Title: RPL24A, Large ribosomal subunit protein eL24z in Arabidopsis thaliana

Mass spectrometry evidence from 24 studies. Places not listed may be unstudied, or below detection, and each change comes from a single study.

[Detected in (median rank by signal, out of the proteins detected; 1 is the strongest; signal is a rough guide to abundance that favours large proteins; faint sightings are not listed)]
- mature pollen  rank 76 of 3700 (1 study)
- seed  rank 210 of 7800 (1 study)
- root  rank 460 of 6200 (4 studies, 200 to 750)
- rosette  rank 330 of 2500 (3 studies, 260 to 550)
- whole plant  rank 570 of 4800 (4 studies, 240 to 1500)
- leaf  rank 490 of 2800 (5 studies, 340 to 1600)
- seedling (Arabidopsis thaliana with Actinacidiphila bryophytorum)  rank 740 of 2400 (1 study)
- seedling (Arabidopsis thaliana with Actinacidiphila cocklensis)  rank 800 of 2400 (1 study)
- shoot  rank 1200 of 4400 (3 studies, 210 to 1400)
- leaf epidermis  rank 1300 of 3700 (1 study)
- leaf epidermis (Arabidopsis thaliana with Fusarium graminearum)  rank 1500 of 3600 (1 study)

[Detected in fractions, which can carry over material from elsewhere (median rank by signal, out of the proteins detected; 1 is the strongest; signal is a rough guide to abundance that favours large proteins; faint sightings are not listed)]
- shoot, thylakoids  rank 680 of 2600 (1 study)

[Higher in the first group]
- shoots of 14-day-old Arabidopsis thaliana seedlings grown on MS Gelzan plates; proUBQ10::sfGFP-MfnG (OMY-producing) vs wild type: 4.1x (n=3)

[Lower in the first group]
- Arabidopsis thaliana plants; nitrogen starvation vs control with nitrogen, in atg7 knockout: 2.4x (n=4)
- Arabidopsis thaliana plants; nitrogen starvation vs control with nitrogen, in atg8 nine-gene mutant: 1.6x (n=4)

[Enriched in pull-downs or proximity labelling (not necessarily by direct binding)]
- oligo(dT) RNA interactome capture pull-downs from leaves of mature Arabidopsis thaliana Col-0 plants; UV crosslinked vs non-crosslinked oligo(dT) capture: 31x (n=4)
- anti-GFP pull-downs from rosettes of 5-week-old Arabidopsis thaliana Col-0 plants; FER-GFP pull-down vs Lti6b-GFP pull-down, both Silwet mock treated: 2.1x (n=4)
- anti-GFP pull-downs from 5-day-old Arabidopsis thaliana seedlings; TML-GFP pull-down vs Col-0 control pull-down: 3.6x (n=3)
- anti-GFP pull-downs from 5-day-old Arabidopsis thaliana seedlings; TML-AP-2μ-linker-GFP pull-down vs Col-0 control pull-down: 3.2x (n=3)